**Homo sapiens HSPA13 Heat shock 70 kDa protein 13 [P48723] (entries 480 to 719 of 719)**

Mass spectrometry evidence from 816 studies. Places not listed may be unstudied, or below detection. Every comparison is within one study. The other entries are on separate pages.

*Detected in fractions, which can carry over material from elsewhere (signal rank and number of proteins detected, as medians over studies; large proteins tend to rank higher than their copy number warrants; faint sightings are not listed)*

• WI-26 fibroblasts, culture medium: no. 180 of 2000 (1 study)
• MDA-MB-231 cells, culture medium: no. 240 of 2700 (3 studies, 180 to 350)
• PC-3 cells, membranes: no. 330 of 4600 (1 study)
• MIA PaCa-2 cells, culture medium: no. 250 of 2500 (3 studies, 98 to 290)
• H1975 cells, culture medium: no. 130 of 640 (1 study)
• HEK293T cells, REEP5-positive ER membrane vesicles: no. 310 of 3700 (1 study)
• HEK293T cells, culture medium: no. 210 of 1600 (1 study)
• HEK293 cells, culture medium: no. 200 of 1300 (1 study)
• H3255 cells, culture medium: no. 180 of 840 (1 study)
• adipose-derived mesenchymal stromal cells, culture medium: no. 380 of 3700 (2 studies, 160 to 590)
• HCC4011 cells, culture medium: no. 190 of 850 (1 study)
• SUIT-2 cells, culture medium: no. 280 of 1900 (1 study)
• T cells, extracellular vesicles: no. 160 of 560 (1 study)
• SW1573 cells, culture medium: no. 210 of 970 (1 study)
• HS-5 cells, culture medium: no. 300 of 1900 (1 study)
• pancreatic stellate cells, culture medium: no. 240 of 1100 (1 study)
• glioblastoma cells, culture medium: no. 360 of 2400 (1 study)
• HCC4018 cells, culture medium: no. 300 of 1500 (1 study)
• adipose-derived stem cells, culture medium: no. 210 of 700 (1 study)
• fibroblasts, culture medium: no. 290 of 1300 (1 study)
• HBEC34-KT cells, culture medium: no. 300 of 1400 (1 study)
• NCI-H2081 cells, culture medium: no. 340 of 1400 (1 study)
• PANC-1 cells, culture medium: no. 410 of 2000 (2 studies, 140 to 670)
• myeloma plasma cells, cell surface: no. 440 of 2000 (1 study)
• HUVEC, culture medium: no. 550 of 3100 (1 study)
• stem cells from human exfoliated deciduous teeth, culture medium: no. 470 of 2100 (1 study)
• iPSC-derived astrocytes, culture medium: no. 580 of 3100 (1 study)
• Caco-2 cells, culture medium: no. 490 of 2200 (1 study)
• H2228 cells, culture medium: no. 390 of 1300 (1 study)
• COLO 205 cells, culture medium: no. 530 of 2200 (1 study)
• HEK293T cells, SEC61b-positive ER membrane vesicles: no. 500 of 1700 (1 study)
• HEK293T cells, lysosomes: no. 620 of 2600 (1 study)
• MDA-MB-468 cells, culture medium: no. 620 of 2400 (1 study)
• LoVo cells, culture medium: no. 580 of 2100 (1 study)
• dental pulp stem cells, culture medium: no. 600 of 2300 (1 study)
• pancreatic cancer cell lines, culture medium: no. 820 of 4100 (1 study)
• KM12L4a cells, culture medium: no. 680 of 2700 (1 study)
• LS1034 cells, culture medium: no. 980 of 5700 (1 study)
• SW480 cells, culture medium: no. 800 of 3700 (2 studies, 640 to 950)
• myotubes, culture medium: no. 680 of 2500 (1 study)
• plasma cells, cell surface: no. 810 of 3500 (1 study)
• colorectal cancer cell lines, culture medium: no. 920 of 4100 (1 study)
• HEK293T cells, microsomes: no. 1200 of 6400 (1 study)
• lung cancer cell lines, culture medium: no. 980 of 4100 (1 study)
• retinal pigment epithelium, mitochondria-enriched fraction: no. 980 of 4100 (1 study)
• cancer-associated fibroblasts, culture medium: no. 1000 of 4100 (1 study)
• glioblastoma cells, mitochondria-associated membranes: no. 1400 of 7500 (1 study)
• fibroblasts, organelles: no. 1400 of 6700 (1 study)
• engineered vascular tissue, ECM-enriched extract (guanidine): no. 1600 of 7800 (1 study)
• fibroblasts, organelles (Homo sapiens with Murine respirovirus): no. 1500 of 6700 (1 study)
• neuroblastoma xenograft, plasma membrane: no. 1300 of 4300 (1 study)
• NB-EBC1 cells, plasma membrane: no. 1500 of 5000 (1 study)
• engineered vascular tissue, soluble extract: no. 1900 of 8100 (1 study)
• metastatic melanoma tissue, extracellular vesicles: no. 1700 of 6000 (1 study)
• fibroblasts, nucleus (Homo sapiens with Murine respirovirus): no. 1800 of 6600 (1 study)
• A549 cells, early endosomes (Homo sapiens with Influenza A virus): no. 1900 of 7400 (1 study)
• fibroblasts, nucleus: no. 1800 of 6600 (1 study)

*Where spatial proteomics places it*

• endoplasmic reticulum: MRC-5 cells, fibroblasts, U2OS cells, liver, HEK293 cells, SGBS adipocytes, THP-1 cells, iNeurons, A549 cells

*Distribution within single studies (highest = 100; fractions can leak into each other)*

• prostate cancer cell lines 100, central nervous system cancer cell lines 99, endometrium cancer cell lines 89, autonomic ganglia cancer cell lines 89, down to large intestine cancer cell lines 49
• BT-549 cells 100, HCC1569 cells 72, LCC2 cells 58, HCC1187 cells 52, down to HCC1954 cells 38
• MDA-MB-157 cells 100, HCC38 cells 78, CAL-51 cells 76, HCC1143 cells 71, down to MCF7 cells 39
• cortical neurons 100, neural progenitor cells 53, induced pluripotent stem cells 20
• RKO cells 100, induced pluripotent stem cells 78, HT-29 cells 28
• foreskin fibroblasts 100, embryonic stem cells 67, embryoid bodies 55
• SUP-B15 cells cell surface 100, BV-173 cells cell surface 56, REH cells cell surface 40, EBV B lymphoblastoid cells cell surface 40, down to SEM cells cell surface 15
• SET-2 cells 100, HL-60 cells 92, UT-7 cells 64, SIG-M5 cells 62, down to RS4;11 cells 30
• SK-MEL-3 cells 100, SK-MEL-1 cells 97, RPMI-7951 cells 90, G-361 cells 61, down to A375 cells 24
• TT cells 100, COR-L24 cells 83, SU.86.86 cells 46, KYSE-270 cells 21
• SK-N-AS cells 100, Jurkat cells 82, HEK293T cells 60, CAL-33 cells 47
• stromal vascular fraction 100, adipocytes 42, white adipose tissue 31
• U2OS cells 100, RPE1 cells 93, HEK293T cells 63, HCT116 cells 54
• PLC/PRF/5 cells 100, HLE cells 82, HLF cells 60, SNU-182 cells 57, down to HuH-1 cells 14
• LPS141 cells 100, NCI-H2030 cells 90, BLM cells 62, SK-MEL-2 cells 60, down to MCF7 cells 29
• AsPC-1 cells 100, MIA PaCa-2 cells 93, SW1990 cells 56, PANC-1 cells 31, down to HPAC cells 15
• PLC/PRF/5 cells 100, HLE cells 82, PH5CM-LTb1 cells 67, PH5CH-LTm cells 62, down to HuH-1 cells 14
• GIN31 cells membranes 100, GIN8 cells membranes 70, GIN28 cells membranes 47, astrocytes membranes 29
• fractions of neural stem cells: cytosol 100, whole 95, nucleus 39
• NOMO-1 cells 100, K562 cells 32, MOLM-16 cells 27
• fractions of HEK293T cells: REEP5-positive ER membrane vesicles 100, microsomes 19, whole 9
• fractions of HEK293T cells: SEC61b-positive ER membrane vesicles 100, microsomes 24, whole 11

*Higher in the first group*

• long-term zinc treatment vs untreated [human 22Rv1 prostate cancer cells]: 2.7-fold (n=3)
• 22Rv1 prostate cancer cells vs benign RWPE-1 cells, both in MEM [human 22Rv1 prostate cancer cells vs human RWPE-1 benign prostate epithelial cells]: 1.8-fold (n=3)
• CR-1-31-B (10 nM, 36 h) vs DMSO [human A375 melanoma cells]: 1.6-fold (n=4)
• BRAF-inhibitor-resistant A375R vs parental A375, both DMSO-treated [BRAF-inhibitor-resistant human A375R melanoma cells selected with PLX4032 vs human A375 melanoma cells]: 1.6-fold (n=4)
• NS1 G184R vs NS1 G184 virus (F103/M106 background) [human A549 cells]: 1.8-fold (n=6)
• RTCB knockout vs non-targeting control, both pre-treated with interferon alpha [human A549 lung adenocarcinoma cells pre-treated with interferon alpha]: quantified only in RTCB KO (n=4)
• influenza A virus infection (18 h) vs mock [human A549 cells]: 1.6-fold (n=3)
• doxycycline-induced EWSR1-FLI1 knockdown vs untreated [human A673 Ewing sarcoma cells with doxycycline-inducible EWSR1-FLI1 shRNA]: 1.8-fold (n=3)
• term vs second trimester gestation [extracellular vesicles isolated from human amniotic fluid]: 1.8-fold (n=6)
• LPS (24 h) vs untreated [differentiated polarized monolayers of human ARPE-19 cells]: 1.4-fold (n=3)
• osteogenic induction for 14 days vs growth medium (day 0), mock control cells [human ASC/TERT1 adipose-derived mesenchymal stem cells carrying an empty vector]: 2.2-fold (n=3)
• osteogenic induction for 14 days vs growth medium (day 0), control shRNA cells [human ASC/TERT1 adipose-derived mesenchymal stem cells carrying a control shRNA vector]: 1.6-fold (n=3)
• EBV infection (2 days) vs uninfected [primary B cells isolated from human peripheral blood and cultured]: 1.7-fold (n=3)
• EBV infection (4 days) vs uninfected [primary B cells isolated from human peripheral blood and cultured]: 1.7-fold (n=3)
• EBV infection (7 days) vs uninfected [primary B cells isolated from human peripheral blood and cultured]: 1.8-fold (n=3)
• EBV infection (14 days) vs uninfected [primary B cells isolated from human peripheral blood and cultured]: 2.4-fold (n=3)
• EBV infection (28 days) vs uninfected [primary B cells isolated from human peripheral blood and cultured]: 2.8-fold (n=3)
• 1% O2 vs 20% O2 for 7 days [primary human coronary artery endothelial cells cultured for 7 days]: 1.9-fold (n=5)
• wild-type anastellin (30 µM, 24 h) vs untreated [conditioned basal media from primary human coronary artery smooth muscle cells]: 1.6-fold (n=3)
• L37AY40A mutant anastellin (30 µM, 24 h) vs untreated [conditioned basal media from primary human coronary artery smooth muscle cells]: 1.6-fold (n=3)
• neurons vs neural progenitor cells [cortical neurons differentiated from human induced pluripotent stem cells vs neural progenitor cells differentiated from human induced pluripotent stem cells]: 1.8-fold (n=6)
• cortical organoids (IDMA medium) vs undifferentiated iPSCs [10-week cortical organoids differentiated from human induced pluripotent stem cells vs human induced pluripotent stem cells (UCLiOO017-A-1 line)]: 2.7-fold (n=3)
• cortical organoids (BrainPhys medium) vs undifferentiated iPSCs [10-week cortical organoids differentiated from human induced pluripotent stem cells vs human induced pluripotent stem cells (UCLiOO017-A-1 line)]: 2.9-fold (n=3)
• covalent PIN1 inhibitor CL41 vs DMSO [cultured human cells]: 1.8-fold (n=2)
• Torin plus ATR inhibitor vs Torin alone [cultured human cells (FamC set)]: 1.5-fold (n=4)
• Torin plus ATR inhibitor vs Torin alone [cultured human cells (FamB set)]: 1.6-fold (n=4)
• embryoid body differentiation vs undifferentiated stem cells [embryoid bodies differentiated from human H9 embryonic stem cells vs human H9 embryonic stem cells]: 1.3-fold (n=3)
• chloroquine vs untreated [human Hap1 cells]: 2.4-fold (n=2)
• chloroquine vs untreated, both DDI2 knockout [human Hap1 cells]: 1.7-fold (n=2)
• auxin-induced UPF1 depletion (18 h) vs DMSO [human HCT116 cells with auxin-inducible degron-tagged UPF1]: 1.6-fold (n=5)
• auxin-induced UPF1 depletion (24 h) vs DMSO [human HCT116 cells with auxin-inducible degron-tagged UPF1]: 1.7-fold (n=4)
• E326K GCase overexpression vs empty vector [human Flp-In T-REx HEK293 cells inducibly expressing V5-FLAG-tagged GCase or empty vector]: 1.9-fold (n=2)
• L444P GCase overexpression vs empty vector [human Flp-In T-REx HEK293 cells inducibly expressing V5-FLAG-tagged GCase or empty vector]: 1.7-fold (n=2)
• chronic heat stress 39 °C for 1 day vs 37 °C, wild type [human HEK293T cells]: 1.8-fold (n=3)
• chronic heat stress 39 °C for 4 days vs 37 °C, wild type [human HEK293T cells]: 1.8-fold (n=3)
• chronic heat stress 39 °C for 1 day vs 37 °C, Hsp90α knockout [human HEK293T cells]: 1.6-fold (n=3)
• chronic heat stress 39 °C for 4 days vs 37 °C, Hsp90α knockout [human HEK293T cells]: 2.2-fold (n=3)
• chronic heat stress 39 °C for 4 days vs 37 °C, Hsp90β knockout [human HEK293T cells]: 1.6-fold (n=3)
• MG132 vs DMSO in complete medium [human HEK293T cells]: 2.7-fold (n=4)
• MG132 vs DMSO in cysteine-free medium [human HEK293T cells]: 2.4-fold (n=4)
• simvastatin (25 µM, 48 h) vs vehicle control [human HepG2 cells]: 2-fold (n=3, technical repeats)
• HCMV infection (72 h) vs mock, in ZAP knockout cells [human HFF-1 foreskin fibroblasts]: 1.6-fold (n=4)
• MVA infection with cytosine arabinoside (18 h) vs mock-infected [human HFFF-TERT telomerase-immortalised foreskin fibroblasts]: 1.9-fold (n=2)
• PSTK knockout vs wild type, both treated with BSO [human HT-1080 cells]: 1.6-fold (n=5)
• 25 µM mitragynine (24 h) vs DMSO vehicle [human HT-29 colorectal adenocarcinoma cells]: 3-fold (n=5)
• 50 µM mitragynine (24 h) vs DMSO vehicle [human HT-29 colorectal adenocarcinoma cells]: 4.6-fold (n=5)
• ulcer edge vs paired non-involved tissue [ileal biopsies from patients with Crohn's disease]: 1.9-fold (n=8)
• day 6 vs day 0 of neuronal differentiation [H9 human embryonic stem cells differentiating into induced neurons by NGN2 induction]: 1.5-fold (n=2)
• day 8 vs day 0 of neuronal differentiation [H9 human embryonic stem cells differentiating into induced neurons by NGN2 induction]: 1.9-fold (n=2)
• day 10 vs day 0 of neuronal differentiation [H9 human embryonic stem cells differentiating into induced neurons by NGN2 induction]: 1.9-fold (n=2)
• day 12 vs day 0 of neuronal differentiation [H9 human embryonic stem cells differentiating into induced neurons by NGN2 induction]: 1.9-fold (n=2)
• 9 days of differentiation vs undifferentiated iPSCs [human iPSC-derived NGN2-induced glial-free excitatory neurons (igNeurons) differentiated from iPSCs]: 1.7-fold (n=3)
• day 7 of neuronal induction vs undifferentiated iPSCs [human iPSC-derived cells carrying doxycycline-inducible NGN2, cultured feeder-free]: 2.2-fold (n=3)
• day 14 of neuronal induction vs undifferentiated iPSCs [human iPSC-derived cells carrying doxycycline-inducible NGN2, cultured feeder-free]: 2.6-fold (n=3)
• JC polyomavirus infection (day 14) vs mock infection [small extracellular vesicles from the supernatant of human iPSC-derived astrocytes]: 1.6-fold (n=4)
• pro-fibrotic conditions (no bFGF, higher seeding density) vs control (bFGF) [decellularized extracellular matrix deposited by iPSC-derived cardiac fibroblasts]: 2.3-fold (n=3)
• iPSC-derived endothelial cells (day 21) vs undifferentiated iPSCs [human iPSC-derived endothelial cells vs human induced pluripotent stem cells]: 2.2-fold (n=3)
• day 3 of neuronal differentiation vs undifferentiated iPSCs [human KOLF2.1J iPSCs differentiated into neurons in culture]: 1.8-fold (n=5)
• day 7 of neuronal differentiation vs undifferentiated iPSCs [human KOLF2.1J iPSCs differentiated into neurons in culture]: 2.7-fold (n=5)
• day 10 of neuronal differentiation vs undifferentiated iPSCs [human KOLF2.1J iPSCs differentiated into neurons in culture]: 2.3-fold (n=5)
• day 14 of neuronal differentiation vs undifferentiated iPSCs [human KOLF2.1J iPSCs differentiated into neurons in culture]: 2.5-fold (n=5); this study has 2 more such comparisons
• day 5 vs day 0 of doxycycline-induced NGN3 differentiation [human NGN3-inducible iPSC-derived neurons (NGN3m line) differentiated in culture]: 2.5-fold (n=3)
• day 5 vs day 3 of doxycycline-induced NGN3 differentiation [human NGN3-inducible iPSC-derived neurons (NGN3m line) differentiated in culture]: 1.9-fold (n=3)
• day 4 of differentiation vs day 0 iPSCs [human Ff-I01 iPSCs differentiated into hepatocyte-like cells in 2D culture]: 1.5-fold (n=2)
• day 7 of differentiation vs day 0 iPSCs [human Ff-I01 iPSCs differentiated into hepatocyte-like cells in 2D culture]: 2.3-fold (n=3)
• day 9 of differentiation vs day 0 iPSCs [human Ff-I01 iPSCs differentiated into hepatocyte-like cells in 2D culture]: 1.9-fold (n=3)
• day 11 of differentiation vs day 0 iPSCs [human Ff-I01 iPSCs differentiated into hepatocyte-like cells in 2D culture]: 1.7-fold (n=3); this study has 3 more such comparisons
• pitavastatin (24 h) vs DMSO, in BRAF-inhibitor resistant cells [human K029A melanoma cells]: 1.5-fold (n=3)
• CDS2 knockout vs control sgRNA [human K562 leukemia cells]: 1.7-fold (n=4)
• 50 µM forskolin (24 h) vs ethanol solvent control [human KGN granulosa tumor cells]: 1.5-fold (n=3)
• lymphocyte-rich hepatocellular carcinoma vs adjacent normal tissue [formalin-fixed paraffin-embedded liver tissue from patients with hepatocellular carcinoma]: 2.6-fold (n=13)
• hepatocellular carcinoma tumor vs adjacent non-tumorous liver [immune cell-depleted cell pellets (tumor, hepatocyte and stromal cells) from liver tissue of patients with hepatocellular carcinoma]: 1.8-fold (n=29)
• MALAT1 knockdown vs negative control [human LM3 hepatocellular carcinoma cells]: quantified only in MALAT1 knockdown (n=3)
• day 15 of differentiation vs day 0, wild type [human LUHMES cells differentiated towards neurons in culture]: 4.4-fold (n=3)
• lung tumor vs normal tumor-adjacent tissue [lung tissue of non-small cell lung cancer patients]: 1.9-fold (n=25)
• TGF-β1 (10 days) vs untreated [human MCF10A cells]: 1.6-fold (n=2)
• E14 (1 µM, 18 h) vs DMSO [human MM.1S multiple myeloma cells]: 1.6-fold (n=4)
• TGFb1 (20 ng/ml, 5 h) vs untreated, both with control siRNA [conditioned medium of immortalized Duchenne muscular dystrophy human myotubes]: 2.7-fold (n=3)
• TGFb1 (20 ng/ml, 5 h) vs untreated, both with SETDB1 knockdown [conditioned medium of immortalized Duchenne muscular dystrophy human myotubes]: 1.9-fold (n=3)
• neural progenitor cells vs pluripotent stem cells [neural progenitor cells differentiated from human induced pluripotent stem cells vs human induced pluripotent stem cells]: 2.4-fold (n=6)
• EZH2 inhibitor vs DMSO [human OCI-Ly18 diffuse large B cell lymphoma cells]: 1.5-fold (n=4)
• EZH2 inhibitor vs DMSO [human OCI-Ly8 diffuse large B cell lymphoma cells]: 1.6-fold (n=4)
• DOT1L inhibitor plus EZH2 inhibitor vs DMSO [human OCI-Ly8 diffuse large B cell lymphoma cells]: 1.9-fold (n=4)
• doxycycline-induced CDS2 knockout vs DMSO vehicle [human OMM2.5 uveal melanoma cells expressing Cas9 with a doxycycline-inducible CDS2 sgRNA]: 1.5-fold (n=3)
• PC3 prostate cancer cells vs benign RWPE-1 cells, both in MEM [human PC3 prostate cancer cells vs human RWPE-1 benign prostate epithelial cells]: 2.3-fold (n=3)
• compound T (48 h) vs DMSO [human PC3 cells]: 1.9-fold (n=3)
• β-boswellic acid (50 µM, 48 h) vs untreated [human PC-3 prostate cancer cells]: 2.5-fold (n=3)
• IL-1β priming vs unprimed [conditioned medium of placenta-derived mesenchymal stromal cells from human donors]: 2.3-fold (n=3)
• day 18 vs day 0 of neuronal induction, 3D culture [human ReNcell neural stem cells differentiated into neurons]: 1.3-fold (n=2)
• 10 µM TBBPA vs DMSO (4 days) [in vitro differentiated human SGBS adipocytes]: 2.2-fold (n=4)
• 10 µM TBBPA vs DMSO (8 days) [in vitro differentiated human SGBS adipocytes]: 4.5-fold (n=4)
• 10 µM TCBPA vs DMSO (8 days) [in vitro differentiated human SGBS adipocytes]: 3.4-fold (n=4)
• differentiated vs undifferentiated, wild type [human SH-SY5Y neuroblastoma cells]: 1.5-fold (n=3)
• CDS2 knockout vs control sgRNA [human SK-MEL-2 melanoma cells]: 1.7-fold (n=4)
• 4 days vs 0 min of differentiation [human pluripotent stem cells differentiating into cerebral organoids]: 1.4-fold (n=4)
• 8 days vs 0 min of differentiation [human pluripotent stem cells differentiating into cerebral organoids]: 1.6-fold (n=4)
• hypoxia vs normoxia, both at pH 6.4 [human SW1222 colorectal cancer cells]: 1.9-fold (n=3)
• acidic pH 6.4 vs pH 7.4, both in hypoxia [human SW1222 colorectal cancer cells]: 2-fold (n=3)
• Pladienolide B (1.5 nM, 48 h) vs untreated [human SW620 colorectal adenocarcinoma cells]: 1.4-fold (n=3)
• chronic vs acute stimulation at day 6 [in vitro stimulated primary human T cells]: 1.9-fold (n=3)
• CPSF6 knockdown vs non-silencing control, both at 37 °C [human U-2 OS osteosarcoma cells]: 2.9-fold (n=4)
• CPSF6 knockdown vs non-silencing control, both at 32 °C [human U-2 OS osteosarcoma cells]: 2.3-fold (n=4)
• CPSF6 knockdown vs non-silencing control, both at 39 °C [human U-2 OS osteosarcoma cells]: 3.1-fold (n=4)
• 1 nM R1881 for 14 h vs DMSO [human VCaP prostate cancer cells after 2 days in hormone-deprived medium]: 1.6-fold (n=3)
• 1 nM R1881 for 28 h vs DMSO [human VCaP prostate cancer cells after 2 days in hormone-deprived medium]: 1.6-fold (n=3)
• GRASP55 knockout vs wild type [secreted proteins in culture medium of human WI-26 fibroblasts]: 3.2-fold (n=4)

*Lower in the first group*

• prototypic OROV BeAn infection vs mock [brain organoids derived from human induced pluripotent stem cells]: 1.7-fold (n=3)
• SARS-CoV-2 infection (24 h) vs mock [human Calu-3 cells]: 1.4-fold (n=3)
• hESC-macrophage engraftment vs no macrophages, day 14 [engineered cardiac microtissues from human embryonic stem cell-derived cardiomyocytes and fibroblasts]: 1.6-fold (n=9)
• p62 knockdown vs control shRNA [cultured human cancer cells carrying mutant p53 R273H]: 3.2-fold (n=2)
• p53 and p62 double knockdown vs control shRNA [cultured human cancer cells carrying mutant p53 R273H]: 3.7-fold (n=2)
• STM METTL3 inhibitor vs DMSO [secreted proteins in conditioned medium of cultured human cells]: 1.4-fold (n=4)
• rosiglitazone vs solvent control [adipocytes differentiated in culture from stromal vascular fraction cells of human subcutaneous adipose tissue]: 1.8-fold (n=7)
• 3D bioreactor vs 2D plate culture, supermeres [conditioned medium of human DiFi colorectal cancer cells]: quantified only in Supermere 2D (n=3)
• gefitinib-resistant HCC827/GR vs parental HCC827 [human HCC827 lung adenocarcinoma cells]: 1.7-fold (n=3)
• 5 uM alpha-amanitin (24 h) vs DMSO control [secretome (conditioned medium) of human Huh-7 cells]: 2.2-fold (n=2)
• induced hepatocytes vs iPSCs, both control [induced hepatocytes differentiated from human iPSCs in culture vs human induced pluripotent stem cells]: 1.5-fold (n=5)
• pitavastatin plus GGPP vs pitavastatin alone, in BRAF-inhibitor resistant cells [human K029A melanoma cells]: 1.5-fold (n=3)
• palbociclib (7 days) vs DMSO [serum-free culture medium of human MDA-MB-231 breast cancer cells]: 1.7-fold (n=3)
• pancreatoblastoma vs normal [formalin-fixed paraffin-embedded pancreas tissue from people]: 2.1-fold (n=9)
• reconditioning with whole blood vs decellularized [tissue-engineered human veins]: 1.3-fold (n=15)

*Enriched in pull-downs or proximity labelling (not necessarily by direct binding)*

• AHA-labeled newly synthesized protein enrichment vs methionine-only negative control, both untreated [newly synthesized proteins enriched by click chemistry from culture medium of human A375 melanoma cells]: quantified only in AHA control (n=4)
• 3xFLAG-AMBRA1 pull-down vs 3xFLAG alone, both with pevonedistat [anti-FLAG pull-downs from human BT-12 atypical teratoid rhabdoid tumor cells]: 2.4-fold (n=5)
• 3xFLAG-AMBRA1 pull-down vs 3xFLAG alone [anti-FLAG pull-downs from human BT-16 atypical teratoid rhabdoid tumor cells]: 3.2-fold (n=5)
• 3xFLAG-AMBRA1 pull-down vs 3xFLAG alone, both with pevonedistat [anti-FLAG pull-downs from human BT-16 atypical teratoid rhabdoid tumor cells]: 2.3-fold (n=5)
• 3xFLAG-AMBRA1 pull-down vs 3xFLAG alone [anti-FLAG pull-downs from human CHLA-06 atypical teratoid rhabdoid tumor cells]: 2.7-fold (n=5)
• 3xFLAG-AMBRA1 pull-down vs 3xFLAG alone [anti-FLAG pull-downs from human CHLA-266 atypical teratoid rhabdoid tumor cells]: 2.5-fold (n=5)
• 3xFLAG-AMBRA1 pull-down vs 3xFLAG alone, both with pevonedistat [anti-FLAG pull-downs from human CHLA-266 atypical teratoid rhabdoid tumor cells]: 3.6-fold (n=5)
• ADAR1 p150 EAA mutant bait vs GFP control bait, interferon treated [tagged-bait pull-downs from human Flp-In T-REx 293 cells]: 4.8-fold (n=3)
• biotinylated glycoproteins vs non-biotinylated background, parental cells [culture medium of human 293T cells]: 6.4-fold (n=4)
• biotinylated glycoproteins vs non-biotinylated background, TECPR2 mutant cells [culture medium of human 293T cells]: 9.6-fold (n=4)
• GPER1-APEX2 proximity labelling vs APEX2-NES control [streptavidin pull-downs of biotinylated proteins from human HEK293T cells transiently expressing APEX2 fusion proteins]: quantified only in GPER1-APEX2 (n=3)
• GPER1-APEX2 with estradiol vs APEX2-NES control [streptavidin pull-downs of biotinylated proteins from human HEK293T cells transiently expressing APEX2 fusion proteins]: quantified only in GPER1-APEX2 + E2 (n=3)
• EMC1-myc (Bpa variants) pull-down vs empty vector control [anti-myc pull-downs from human HEK293T cells]: quantified only in EMC1-myc Bpa (n=4)
• ER-tag anti-HA IP vs control-tag IP [human HEK293T cells expressing EMC3-mScarlet epitope-tag constructs]: 66-fold (n=3)
• OB-b3 probe (1 µM) vs null probe (20 µM) [biotin-azide Neutravidin pull-downs of photo-crosslinked probe-labelled proteins from human SJSA-1 cells]: quantified only in OB-b3 probe (n=4)
• OP-1 probe (10 µM) vs null probe (20 µM) [biotin-azide Neutravidin pull-downs of photo-crosslinked probe-labelled proteins from human SJSA-1 cells]: quantified only in OP-1 probe (n=4)
• PP-2 probe (5 µM) vs null probe (20 µM) [biotin-azide Neutravidin pull-downs of photo-crosslinked probe-labelled proteins from human SJSA-1 cells]: quantified only in PP-2 probe (n=4)

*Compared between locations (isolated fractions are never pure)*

• primary adipocytes vs stromal vascular fraction [Homo sapiens]: 2.1-fold lower (n=7)
• density fraction 4 (endo-lysosomal-enriched EVs) vs fraction 1 (plasma membrane-enriched EVs) [extracellular vesicles isolated by density gradient from postmortem brain tissue of individuals with Alzheimer's disease]: 1.8-fold higher (n=8)
• density fraction 7 (mitochondria-enriched EVs) vs fraction 4 (endo-lysosomal-enriched EVs) [extracellular vesicles isolated by density gradient from postmortem brain tissue of individuals with Alzheimer's disease]: 1.6-fold higher (n=8)
• immune-enriched vs tumor-enriched cellular neighborhood [archival FFPE triple-negative breast cancer tissue, laser-microdissected cellular neighborhoods]: 2.1-fold higher (n=4)
• membrane/organelle fraction vs cytosol, resting cells [Homo sapiens CD4+ T cells]: 2.7-fold higher (n=3)
• supermeres vs extracellular vesicle pellet, 2D culture [conditioned medium of human DiFi colorectal cancer cells]: quantified only in Supermere 2D (n=3)
• fibroblasts vs embryonic stem cells [Homo sapiens]: 1.6-fold higher (n=3)
• foreskin fibroblasts vs HS980 embryonic stem cells [Homo sapiens]: 1.5-fold higher (n=3)
• microsomes vs cell lysate [human HEK293T cells expressing cleavable epitope-tagged REEP5]: 2.1-fold higher (n=3)
• microsomes vs cell lysate [human HEK293T cells expressing cleavable epitope-tagged SEC61b]: 2.1-fold higher (n=3)
• HT-29 cells vs iPSCs [Homo sapiens]: 2.7-fold lower (n=3)
• hiPS cells vs HEK293 cells, both carrying inducible KRAB-dCas9 [Homo sapiens]: 2.5-fold higher (n=3)
• KURAMOCHI vs NIHOVCAR3 cells [Homo sapiens]: 2-fold lower (n=6)
• MCF-7 vs HEK293 cells [Homo sapiens]: 3-fold lower (n=3)
• MoVes vs small EVs [extracellular vesicles from human MDA-MB-231 breast cancer cells]: 1.8-fold higher (n=3)
• extracellular vesicle fraction vs soluble factor fraction [serum-free conditioned medium of human MRC5 lung fibroblasts]: 4.2-fold lower (n=5)
• nucleus vs whole cell input [human neural stem cells]: 2.4-fold lower (n=4)
• nucleus vs cytosol [human neural stem cells]: 2.4-fold lower (n=4)
• hSYN1::dTomato+ neurons vs SOX2::EGFP+ progenitors at day 40 [Homo sapiens]: 1.4-fold higher (n=3)
• ductal organoids vs exocrine tissue [Homo sapiens]: 4.1-fold lower (n=2)
• islets vs exocrine tissue, non-pregnant [Homo sapiens]: 1.6-fold higher (n=6)
• whole adipose tissue vs stromal vascular fraction [Homo sapiens]: 2.5-fold lower (n=7)